## Serpine1 – Plasminogen activator inhibitor 1 in Rattus norvegicus

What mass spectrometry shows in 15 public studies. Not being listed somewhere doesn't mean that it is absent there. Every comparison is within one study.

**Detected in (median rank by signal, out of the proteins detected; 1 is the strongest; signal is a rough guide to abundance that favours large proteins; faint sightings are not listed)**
  cardiac fibroblasts: no. 330 of 2800 (1 study)
  bone marrow mesenchymal stromal cells: no. 790 of 7300 (1 study)
  cardiomyocyte-neuron co-culture: no. 910 of 2500 (1 study)
  cardiomyocytes: no. 1300 of 4000 (3 studies, 860 to 1700)
  atrial cardiomyocytes: no. 1400 of 4400 (1 study)
  astrocytes: no. 1800 of 3700 (1 study)
  PC12 cells: no. 1900 of 3600 (1 study)
  cultured neuronal cells: no. 3700 of 6300 (1 study)

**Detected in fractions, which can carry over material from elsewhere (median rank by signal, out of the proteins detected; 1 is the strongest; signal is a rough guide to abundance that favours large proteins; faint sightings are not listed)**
  neonatal ventricular myocytes, culture medium: no. 27 of 620 (1 study)
  C6 cells, culture medium: no. 110 of 630 (1 study)
  cultured neuronal cells, culture medium: no. 430 of 2900 (1 study)

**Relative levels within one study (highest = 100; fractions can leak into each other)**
  microvascular fragment spheroids 100, tumor cell spheroids 43, angiotumoroids 16

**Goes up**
  lung tissue of rats | 3 h after oleic acid vs before treatment | 20x (n=3)
  lung tissue of rats | 6 h after oleic acid vs before treatment | 28x (n=3)
  lung tissue of rats | 24 h after oleic acid vs before treatment | 11x (n=3)
  neonatal rat ventricular myocytes in culture | Tbx18 transduction vs GFP transduction | 2.3x (n=5)

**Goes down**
  angiotumoroids of primary rat breast tumor cells co-cultured with adipose-derived microvascular fragments in low-attachment culture vs spheroids of primary rat breast tumor cells grown in low-attachment culture | angiotumoroid (tumor cells plus microvascular fragments) vs tumor cell spheroid | 2.4x (n=4)
  angiotumoroids of primary rat breast tumor cells co-cultured with adipose-derived microvascular fragments in low-attachment culture vs spheroids of rat adipose-derived microvascular fragments grown in low-attachment culture | angiotumoroid (tumor cells plus microvascular fragments) vs microvascular fragment spheroid | 5.8x (n=4)
  membrane-enriched fraction of rat L6 myoblast cell line differentiated into myotubes | 1 day of differentiation vs undifferentiated myoblasts | 1.9x (n=3)
  membrane-enriched fraction of rat L6 myoblast cell line differentiated into myotubes | 7-day myotubes vs undifferentiated myoblasts | 1.8x (n=3)

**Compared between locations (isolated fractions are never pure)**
  Rattus norvegicus | cardiac fibroblasts vs cardiomyocytes | 6.7x higher (n=3)